# XP_017265470.1 – glyceraldehyde-3-phosphate dehydrogenase, testis-specific, Kryptolebias marmoratus

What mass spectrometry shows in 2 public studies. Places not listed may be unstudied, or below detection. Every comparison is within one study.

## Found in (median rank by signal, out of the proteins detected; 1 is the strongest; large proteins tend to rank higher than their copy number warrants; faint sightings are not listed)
  forebrain	no. 8 of 1200 (1 study)
  brain	no. 9 of 810 (1 study)
  gonad	no. 51 of 370 (1 study)